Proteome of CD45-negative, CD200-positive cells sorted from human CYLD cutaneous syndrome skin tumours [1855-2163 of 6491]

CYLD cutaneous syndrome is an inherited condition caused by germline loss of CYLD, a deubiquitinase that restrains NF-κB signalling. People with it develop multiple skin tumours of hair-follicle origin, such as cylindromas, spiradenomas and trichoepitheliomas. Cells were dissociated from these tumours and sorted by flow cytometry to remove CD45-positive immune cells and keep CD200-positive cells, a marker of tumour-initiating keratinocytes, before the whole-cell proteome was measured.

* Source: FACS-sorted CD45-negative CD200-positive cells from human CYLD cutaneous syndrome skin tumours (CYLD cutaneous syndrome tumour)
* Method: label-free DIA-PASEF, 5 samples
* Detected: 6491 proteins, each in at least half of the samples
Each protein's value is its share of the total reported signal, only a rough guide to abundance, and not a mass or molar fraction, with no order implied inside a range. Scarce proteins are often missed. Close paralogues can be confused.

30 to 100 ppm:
* AAAS Aladin [Q9NRG9]
* AASDHPPT L-aminoadipate-semialdehyde dehydrogenase-phosphopantetheinyl transferase [Q9NRN7]
* ABCE1 ATP-binding cassette sub-family E member 1 [P61221]
* ABCF1 ATP-binding cassette sub-family F member 1 [Q8NE71]
* ABHD11 sn-1-specific diacylglycerol lipase ABHD11 [Q8NFV4]
* ABI1 Abl interactor 1 [Q8IZP0]
* ACADS Short-chain specific acyl-CoA dehydrogenase, mitochondrial [P16219]
* ACOX1 Peroxisomal acyl-coenzyme A oxidase 1 [Q15067]
* ACP6 Lysophosphatidic acid phosphatase type 6 [Q9NPH0]
* ACSF3 Malonate--CoA ligase ACSF3, mitochondrial [Q4G176]
* ACSL4 Long-chain-fatty-acid--CoA ligase 4 [O60488]
* ADO 2-aminoethanethiol dioxygenase [Q96SZ5]
* ADSL Adenylosuccinate lyase [P30566]
* AGPAT5 1-acyl-sn-glycerol-3-phosphate acyltransferase epsilon [Q9NUQ2]
* AGTRAP Type-1 angiotensin II receptor-associated protein [Q6RW13]
* AHCTF1 Protein ELYS [Q8WYP5]
* AKT1 RAC-alpha serine/threonine-protein kinase [P31749]
* AP1M1 AP-1 complex subunit mu-1 [Q9BXS5]
* AP1S1 AP-1 complex subunit sigma-1A [P61966]
* APOB Apolipoprotein B-100 [P04114]
* APOE Apolipoprotein E [P02649]
* ARF6 ADP-ribosylation factor 6 [P62330]
* ARL2 ADP-ribosylation factor-like protein 2 [P36404]
* ARL3 ADP-ribosylation factor-like protein 3 [P36405]
* ARL6IP1 ADP-ribosylation factor-like protein 6-interacting protein 1 [Q15041]
* ARMCX1 Armadillo repeat-containing X-linked protein 1 [Q9P291]
* ARPC1B Actin-related protein 2/3 complex subunit 1B [O15143]
* ATP5PF ATP synthase peripheral stalk subunit F6, mitochondrial [P18859]
* ATP6V1H V-type proton ATPase subunit H [Q9UI12]
* BCAS2 Pre-mRNA-splicing factor SPF27 [O75934]
* BCKDK Branched-chain alpha-ketoacid dehydrogenase kinase [O14874]
* BCL11A BCL11 transcription factor A [Q9H165]
* BCL2L13 Bcl-2-like protein 13 [Q9BXK5]
* BOLA2 BolA-like protein 2 [Q9H3K6]
* BOP1 Ribosome biogenesis protein BOP1 [Q14137]
* BSG Basigin [P35613]
* BTF3 Transcription factor BTF3 [P20290]
* BZW2 eIF5-mimic protein 1 [Q9Y6E2]
* CALHM2 Calcium homeostasis modulator protein 2 [Q9HA72]
* CBR3 Carbonyl reductase [NADPH] 3 [O75828]
* CBX3 Chromobox protein homolog 3 [Q13185]
* CCDC127 Coiled-coil domain-containing protein 127 [Q96BQ5]
* CCDC47 PAT complex subunit CCDC47 [Q96A33]
* CCDC8 Coiled-coil domain-containing protein 8 [Q9H0W5]
* CCS Copper chaperone for superoxide dismutase [O14618]
* CENPC Centromere protein C [Q03188]
* CENPVL1/CENPVL3/CENPVL2 Centromere protein V-like protein 1 [A0A0U1RR11]
* CFD Complement factor D [P00746]
* CHD3 Chromodomain-helicase-DNA-binding protein 3 [Q12873]
* CKAP5 Cytoskeleton-associated protein 5 [Q14008]
* CLPX ATP-dependent clpX-like chaperone, mitochondrial [O76031]
* CLTB Clathrin light chain B [P09497]
* CLYBL Citramalyl-CoA lyase, mitochondrial [Q8N0X4]
* COPS5 COP9 signalosome complex subunit 5 [Q92905]
* CORO1B Coronin-1B [Q9BR76]
* CORO1C Coronin-1C [Q9ULV4]
* COX6A1 Cytochrome c oxidase subunit 6A1, mitochondrial [P12074]
* CPPED1 Serine/threonine-protein phosphatase CPPED1 [Q9BRF8]
* CPSF1 Cleavage and polyadenylation specificity factor subunit 1 [Q10570]
* CSTF1 Cleavage stimulation factor subunit 1 [Q05048]
* CUL3 Cullin-3 [Q13618]
* CWC15 Spliceosome-associated protein CWC15 homolog [Q9P013]
* CYBC1 Cytochrome b-245 chaperone 1 [Q9BQA9]
* CYRIB CYFIP-related Rac1 interactor B [Q9NUQ9]
* DCTN1 Dynactin subunit 1 [Q14203]
* DCTN4 Dynactin subunit 4 [Q9UJW0]
* DDX47 Probable ATP-dependent RNA helicase DDX47 [Q9H0S4]
* DDX50 ATP-dependent RNA helicase DDX50 [Q9BQ39]
* DDX52 Probable ATP-dependent RNA helicase DDX52 [Q9Y2R4]
* DERL1 Derlin-1 [Q9BUN8]
* DHRS7 Dehydrogenase/reductase SDR family member 7 [Q9Y394]
* DIMT1 Dimethyladenosine transferase [Q9UNQ2]
* DNAJA2 DnaJ homolog subfamily A member 2 [O60884]
* DNAJC19 Mitochondrial import inner membrane translocase subunit TIM14 [Q96DA6]
* DPP3 Dipeptidyl peptidase 3 [Q9NY33]
* DYNC1LI1 Cytoplasmic dynein 1 light intermediate chain 1 [Q9Y6G9]
* DYNC1LI2 Cytoplasmic dynein 1 light intermediate chain 2 [O43237]
* EDF1 Endothelial differentiation-related factor 1 [O60869]
* EEF1E1 Eukaryotic translation elongation factor 1 epsilon-1 [O43324]
* EFHD2 EF-hand domain-containing protein D2 [Q96C19]
* EIF2B3 Translation initiation factor eIF2B subunit gamma [Q9NR50]
* EIF2B5 Translation initiation factor eIF2B subunit epsilon [Q13144]
* EIF4B Eukaryotic translation initiation factor 4B [P23588]
* EIF4G1 Eukaryotic translation initiation factor 4 gamma 1 [Q04637]
* ELOC Elongin-C [Q15369]
* EMC2 ER membrane protein complex subunit 2 [Q15006]
* EOGT EGF domain-specific O-linked N-acetylglucosamine transferase [Q5NDL2]
* ESRP1 Epithelial splicing regulatory protein 1 [Q6NXG1]
* ESYT2 Extended synaptotagmin-2 [A0FGR8]
* ETFDH Electron transfer flavoprotein-ubiquinone oxidoreductase, mitochondrial [Q16134]
* EXOSC5 Exosome complex component RRP46 [Q9NQT4]
* FAM120C Constitutive coactivator of PPAR-gamma-like protein 2 [Q9NX05]
* FCSK L-fucose kinase [Q8N0W3]
* FEN1 Flap endonuclease 1 [P39748]
* FGF1 Fibroblast growth factor 1 [P05230]
* FIP1L1 Pre-mRNA 3'-end-processing factor FIP1 [Q6UN15]
* FN3KRP Ketosamine-3-kinase [Q9HA64]
* FOLH1 Glutamate carboxypeptidase 2 [Q04609]
* FOXRED1 FAD-dependent oxidoreductase domain-containing protein 1 [Q96CU9]
* FYTTD1 UAP56-interacting factor [Q96QD9]
* GALK1 Galactokinase [P51570]
* GALNS N-acetylgalactosamine-6-sulfatase [P34059]
* GALNT2 Polypeptide N-acetylgalactosaminyltransferase 2 [Q10471]
* GCA Grancalcin [P28676]
* GIT1 ARF GTPase-activating protein GIT1 [Q9Y2X7]
* GLG1 Golgi apparatus protein 1 [Q92896]
* GLS Glutaminase kidney isoform, mitochondrial [O94925]
* GNPDA1 Glucosamine-6-phosphate deaminase 1 [P46926]
* GORASP2 Golgi reassembly-stacking protein 2 [Q9H8Y8]
* GSTT2/GSTT2B Glutathione S-transferase theta-2 [P0CG29]
* GTPBP4 GTP-binding protein 4 [Q9BZE4]
* H1-2 Histone H1.2 [P16403]
* HACD2 Very-long-chain (3R)-3-hydroxyacyl-CoA dehydratase 2 [Q6Y1H2]
* HDAC2 Histone deacetylase 2 [Q92769]
* HDGFL2 Hepatoma-derived growth factor-related protein 2 [Q7Z4V5]
* HEBP1 Heme-binding protein 1 [Q9NRV9]
* HGS Hepatocyte growth factor-regulated tyrosine kinase substrate [O14964]
* HIGD1A HIG1 domain family member 1A, mitochondrial [Q9Y241]
* HIP1R Huntingtin-interacting protein 1-related protein [O75146]
* HRNR Hornerin [Q86YZ3]
* HTATSF1 17S U2 SnRNP complex component HTATSF1 [O43719]
* HTRA2 Serine protease HTRA2, mitochondrial [O43464]
* IAH1 Isoamyl acetate-hydrolyzing esterase 1 homolog [Q2TAA2]
* IGLL5 Immunoglobulin lambda-like polypeptide 5 [B9A064]
* ILVBL 2-hydroxyacyl-CoA lyase 2 [A1L0T0]
* IMPA1 Inositol monophosphatase 1 [P29218]
* INTS11 Integrator complex subunit 11 [Q5TA45]
* IPO5 Importin-5 [O00410]
* IRGQ Immunity-related GTPase family Q protein [Q8WZA9]
* ITGAV Integrin alpha-V [P06756]
* ITPR3 Inositol 1,4,5-trisphosphate-gated calcium channel ITPR3 [Q14573]
* KCTD14 BTB/POZ domain-containing protein KCTD14 [Q9BQ13]
* KDM1A Lysine-specific histone demethylase 1A [O60341]
* KRR1 KRR1 small subunit processome component homolog [Q13601]
* KRT77 Keratin, type II cytoskeletal 1b [Q7Z794]
* LAMP2 Lysosome-associated membrane glycoprotein 2 [P13473]
* LARP1 La-related protein 1 [Q6PKG0]
* LAS1L Ribosomal biogenesis protein LAS1L [Q9Y4W2]
* LEMD3 Inner nuclear membrane protein Man1 [Q9Y2U8]
* LRWD1 Leucine-rich repeat and WD repeat-containing protein 1 [Q9UFC0]
* MAD1L1 Mitotic spindle assembly checkpoint protein MAD1 [Q9Y6D9]
* MAN2B1 Lysosomal alpha-mannosidase [O00754]
* MAP3K20 Mitogen-activated protein kinase kinase kinase 20 [Q9NYL2]
* MBD1 Methyl-CpG-binding domain protein 1 [Q9UIS9]
* MCM3 DNA replication licensing factor MCM3 [P25205]
* MCM5 DNA replication licensing factor MCM5 [P33992]
* MDC1 Mediator of DNA damage checkpoint protein 1 [Q14676]
* MED14 Mediator of RNA polymerase II transcription subunit 14 [O60244]
* MGME1 Mitochondrial genome maintenance exonuclease 1 [Q9BQP7]
* MIDEAS Mitotic deacetylase-associated SANT domain protein [Q6PJG2]
* MPG DNA-3-methyladenine glycosylase [P29372]
* MRPL24 Large ribosomal subunit protein uL24m [Q96A35]
* MRPL37 Large ribosomal subunit protein mL37 [Q9BZE1]
* MRPL38 Large ribosomal subunit protein mL38 [Q96DV4]
* MRPL4 Large ribosomal subunit protein uL4m [Q9BYD3]
* MRPL40 Large ribosomal subunit protein mL40 [Q9NQ50]
* MRPL50 Large ribosomal subunit protein mL50 [Q8N5N7]
* MRPS15 Small ribosomal subunit protein uS15m [P82914]
* MRPS24 Small ribosomal subunit protein uS3m [Q96EL2]
* MRPS27 Small ribosomal subunit protein mS27 [Q92552]
* MRTO4 mRNA turnover protein 4 homolog [Q9UKD2]
* MT-CYB Cytochrome b [P00156]
* MYO6 Unconventional myosin-VI [Q9UM54]
* NAA10 N-alpha-acetyltransferase 10 [P41227]
* NAE1 NEDD8-activating enzyme E1 regulatory subunit [Q13564]
* NCEH1 Neutral cholesterol ester hydrolase 1 [Q6PIU2]
* NCK2 Cytoplasmic protein NCK2 [O43639]
* NCSTN Nicastrin [Q92542]
* NDUFA8 NADH dehydrogenase [ubiquinone] 1 alpha subcomplex subunit 8 [P51970]
* NEK9 Serine/threonine-protein kinase Nek9 [Q8TD19]
* NELFA Negative elongation factor A [Q9H3P2]
* NIPBL Nipped-B-like protein [Q6KC79]
* NMNAT3 Nicotinamide/nicotinic acid mononucleotide adenylyltransferase 3 [Q96T66]
* NOL6 Nucleolar protein 6 [Q9H6R4]
* NPLOC4 Nuclear protein localization protein 4 homolog [Q8TAT6]
* NT5C 5'(3')-deoxyribonucleotidase, cytosolic type [Q8TCD5]
* NTPCR Cancer-related nucleoside-triphosphatase [Q9BSD7]
* NUDT5 ADP-sugar pyrophosphatase [Q9UKK9]
* NUP160 Nuclear pore complex protein Nup160 [Q12769]
* NUP188 Nucleoporin NUP188 [Q5SRE5]
* NUP35 Nucleoporin NUP35 [Q8NFH5]
* NUP50 Nuclear pore complex protein Nup50 [Q9UKX7]
* NXF1 Nuclear RNA export factor 1 [Q9UBU9]
* OGT UDP-N-acetylglucosamine--peptide N-acetylglucosaminyltransferase 110 kDa subunit [O15294]
* OSBPL8 Oxysterol-binding protein-related protein 8 [Q9BZF1]
* P4HA1 Prolyl 4-hydroxylase subunit alpha-1 [P13674]
* PACSIN2 Protein kinase C and casein kinase substrate in neurons protein 2 [Q9UNF0]
* PAF1 RNA polymerase II-associated factor 1 homolog [Q8N7H5]
* PALM Paralemmin-1 [O75781]
* PAXX Protein PAXX [Q9BUH6]
* PBDC1 Protein PBDC1 [Q9BVG4]
* PDCD11 Protein RRP5 homolog [Q14690]
* PDCD5 Programmed cell death protein 5 [O14737]
* PDIA5 Protein disulfide-isomerase A5 [Q14554]
* PHC2 Polyhomeotic-like protein 2 [Q8IXK0]
* PHF14 PHD finger protein 14 [O94880]
* PIGK GPI-anchor transamidase [Q92643]
* PIK3CB Phosphatidylinositol 4,5-bisphosphate 3-kinase catalytic subunit beta isoform [P42338]
* PIP4K2B Phosphatidylinositol 5-phosphate 4-kinase type-2 beta [P78356]
* PIR Pirin [O00625]
* PITHD1 PITH domain-containing protein 1 [Q9GZP4]
* PLPBP Pyridoxal phosphate homeostasis protein [O94903]
* PNKP Bifunctional polynucleotide phosphatase/kinase [Q96T60]
* PNPLA6 Patatin-like phospholipase domain-containing protein 6 [Q8IY17]
* POGLUT3 Protein O-glucosyltransferase 3 [Q7Z4H8]
* POLB DNA polymerase beta [P06746]
* POLG DNA polymerase subunit gamma-1 [P54098]
* POLR1D DNA-directed RNA polymerases I and III subunit RPAC2 [P0DPB6]
* POLR2H DNA-directed RNA polymerases I, II, and III subunit RPABC3 [P52434]
* PPP1R7 Protein phosphatase 1 regulatory subunit 7 [Q15435]
* PPP4R2 Serine/threonine-protein phosphatase 4 regulatory subunit 2 [Q9NY27]
* PRKAA1 5'-AMP-activated protein kinase catalytic subunit alpha-1 [Q13131]
* PRPSAP1 Phosphoribosyl pyrophosphate synthase-associated protein 1 [Q14558]
* PRR14 Proline-rich protein 14 [Q9BWN1]
* PSAT1 Phosphoserine aminotransferase [Q9Y617]
* PTER N-acetyltaurine hydrolase [Q96BW5]
* PTGES2 Prostaglandin E synthase 2 [Q9H7Z7]
* PTGIS Prostacyclin synthase [Q16647]
* PTGR3 Prostaglandin reductase 3 [Q8N4Q0]
* PTK7 Inactive tyrosine-protein kinase 7 [Q13308]
* PTPN1 Tyrosine-protein phosphatase non-receptor type 1 [P18031]
* PYCR3 Pyrroline-5-carboxylate reductase 3 [Q53H96]
* RAB3D Ras-related protein Rab-3D [O95716]
* RAB5A Ras-related protein Rab-5A [P20339]
* RAB8A Ras-related protein Rab-8A [P61006]
* RALA Ras-related protein Ral-A [P11233]
* RBM12B RNA-binding protein 12B [Q8IXT5]
* RBM17 Splicing factor 45 [Q96I25]
* RBM22 Pre-mRNA-splicing factor RBM22 [Q9NW64]
* RBM42 RNA-binding protein 42 [Q9BTD8]
* RBMXL1 RNA binding motif protein, X-linked-like-1 [Q96E39]
* RETREG3 Reticulophagy regulator 3 [Q86VR2]
* RFC5 Replication factor C subunit 5 [P40937]
* RFT1 Man(5)GlcNAc(2)-PP-dolichol translocation protein RFT1 [Q96AA3]
* RIC8A Chaperone Ric-8A [Q9NPQ8]
* RIGI Antiviral innate immune response receptor RIG-I [O95786]
* RNF2 E3 ubiquitin-protein ligase RING2 [Q99496]
* RNF20 E3 ubiquitin-protein ligase BRE1A [Q5VTR2]
* RNMT mRNA cap guanine-N(7) methyltransferase [O43148]
* RPL36A/RPL36AL Large ribosomal subunit protein eL42 [P83881]
* RPRD1A Regulation of nuclear pre-mRNA domain-containing protein 1A [Q96P16]
* RRAS Ras-related protein R-Ras [P10301]
* RRP12 RRP12-like protein [Q5JTH9]
* RRS1 Ribosome biogenesis regulatory protein homolog [Q15050]
* RSBN1 Lysine-specific demethylase 9 [Q5VWQ0]
* RTF1 RNA polymerase-associated protein RTF1 homolog [Q92541]
* RUNX1 Runt-related transcription factor 1 [Q01196]
* S100A10 Protein S100-A10 [P60903]
* SAFB2 Scaffold attachment factor B2 [Q14151]
* SAP130 Histone deacetylase complex subunit SAP130 [Q9H0E3]
* SCYL1 N-terminal kinase-like protein [Q96KG9]
* SEC16A Protein transport protein Sec16A [O15027]
* SEC23A Protein transport protein Sec23A [Q15436]
* SEC24B Protein transport protein Sec24B [O95487]
* SELENOF Selenoprotein F [O60613]
* SELENOM Selenoprotein M [Q8WWX9]
* SEPTIN8 Septin-8 [Q92599]
* SH3GLB2 Endophilin-B2 [Q9NR46]
* SHFL Shiftless antiviral inhibitor of ribosomal frameshifting protein [Q9NUL5]
* SKIC8 Superkiller complex protein 8 [Q9GZS3]
* SLC12A7 Solute carrier family 12 member 7 [Q9Y666]
* SMARCA4 SWI/SNF-related matrix-associated actin-dependent regulator of chromatin subfamily A member 4 [P51532]
* SMARCC1 SWI/SNF complex subunit SMARCC1 [Q92922]
* SMNDC1 Survival of motor neuron-related-splicing factor 30 [O75940]
* SNRNP40 U5 small nuclear ribonucleoprotein 40 kDa protein [Q96DI7]
* SPIN1 Spindlin-1 [Q9Y657]
* SPNS1 Protein spinster homolog 1 [Q9H2V7]
* SSR3 Translocon-associated protein subunit gamma [Q9UNL2]
* STAG1 Cohesin subunit SA-1 [Q8WVM7]
* STAG2 Cohesin subunit SA-2 [Q8N3U4]
* STAT5A/STAT5B Signal transducer and activator of transcription 5A [P42229]
* STIM1 Stromal interaction molecule 1 [Q13586]
* STRAP Serine-threonine kinase receptor-associated protein [Q9Y3F4]
* STUB1 E3 ubiquitin-protein ligase CHIP [Q9UNE7]
* SUPV3L1 ATP-dependent RNA helicase SUPV3L1, mitochondrial [Q8IYB8]
* TARS2 Threonine--tRNA ligase, mitochondrial [Q9BW92]
* TBL1XR1 F-box-like/WD repeat-containing protein TBL1XR1 [Q9BZK7]
* THOC3 THO complex subunit 3 [Q96J01]
* TIAL1 Nucleolysin TIAR [Q01085]
* TIMM29 Mitochondrial import inner membrane translocase subunit Tim29 [Q9BSF4]
* TMEM256 Transmembrane protein 256 [Q8N2U0]
* TP53I3 Quinone oxidoreductase PIG3 [Q53FA7]
* TP53RK EKC/KEOPS complex subunit TP53RK [Q96S44]
* TRAPPC3 Trafficking protein particle complex subunit 3 [O43617]
* TRIP12 E3 ubiquitin-protein ligase TRIP12 [Q14669]
* TRIP6 Thyroid receptor-interacting protein 6 [Q15654]
* TTC1 Tetratricopeptide repeat protein 1 [Q99614]
* TTC39C Tetratricopeptide repeat protein 39C [Q8N584]
* TUT4 Terminal uridylyltransferase 4 [Q5TAX3]
* TXNRD2 Thioredoxin reductase 2, mitochondrial [Q9NNW7]
* U2SURP U2 snRNP-associated SURP motif-containing protein [O15042]
* UBE2Z Ubiquitin-conjugating enzyme E2 Z [Q9H832]
* UCHL3 Ubiquitin carboxyl-terminal hydrolase isozyme L3 [P15374]
* UCHL5 Ubiquitin carboxyl-terminal hydrolase isozyme L5 [Q9Y5K5]
* UFC1 Ubiquitin-fold modifier-conjugating enzyme 1 [Q9Y3C8]
* UGDH UDP-glucose 6-dehydrogenase [O60701]
* UROD Uroporphyrinogen decarboxylase [P06132]
* USO1 General vesicular transport factor p115 [O60763]
* VAC14 Protein VAC14 homolog [Q08AM6]
* VMA21 Vacuolar ATPase assembly integral membrane protein VMA21 [Q3ZAQ7]
* VPS25 Vacuolar protein-sorting-associated protein 25 [Q9BRG1]
* VSNL1 Visinin-like protein 1 [P62760]
* WDR91 WD repeat-containing protein 91 [A4D1P6]
* YBX3 Y-box-binding protein 3 [P16989]
* YLPM1 YLP motif-containing protein 1 [P49750]
* YTHDC1 YTH domain-containing protein 1 [Q96MU7]
* YY1 Transcriptional repressor protein YY1 [P25490]
* ZC2HC1A Zinc finger C2HC domain-containing protein 1A [Q96GY0]
* ZNF638 Zinc finger protein 638 [Q14966]